Title: PLA2G4E Cytosolic phospholipase A2 epsilon in Homo sapiens

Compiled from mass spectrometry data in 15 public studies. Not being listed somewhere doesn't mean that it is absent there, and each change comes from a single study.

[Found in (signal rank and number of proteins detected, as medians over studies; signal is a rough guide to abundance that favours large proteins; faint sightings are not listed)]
- organotypic epidermis — #1200 of 6700 (1 study)
- skin organoid epidermis — #1500 of 7100 (1 study)
- epidermis — #820 of 1900 (1 study)
- epithelium overlying fibroblastic foci — #1400 of 2500 (1 study)
- pancreatic duct-like organoids — #2400 of 4200 (1 study)
- epidermis of skin equivalent — #2500 of 3700 (1 study)
- thoracic aorta — #3900 of 6800 (1 study)
- head and neck squamous cell carcinoma tumor — #4700 of 9200 (1 study)
- cardiac organoids — #4300 of 6600 (1 study)

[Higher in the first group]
- dexamethasone (1 µM, 48 h) vs untreated [human A549 lung adenocarcinoma cells]: 1.5x (n=4)
- DZNep vs vehicle, SARS-CoV-2 infected [primary normal human bronchial epithelial cells (NHBE) grown in culture]: 1.6x (n=6)
- toxic epidermal necrolysis vs healthy skin [pan-cytokeratin-positive keratinocytes laser-microdissected from FFPE skin biopsies of people]: 2.3x (n=5)
- lesional vs non-lesional skin of psoriasis patients [laser-microdissected inner epidermis (excluding stratum corneum) of human skin biopsies]: 1.8x (n=8)
- lesional psoriasis skin vs healthy control skin [laser-microdissected inner epidermis (excluding stratum corneum) of human skin biopsies]: 1.6x (n=8)
- squamous cell carcinoma vs adenocarcinoma [early-stage non-small cell lung cancer tumours]: 1.4x (n=32)
- abrocitinib 4 weeks vs before treatment, lesional skin [skin tape strips from adults with moderate-to-severe atopic dermatitis, abrocitinib arm]: 1.6x (n=11)

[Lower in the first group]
- DZNep vs vehicle, mock-infected [primary normal human bronchial epithelial cells (NHBE) grown in culture]: quantified only in mock vehicle (n=6)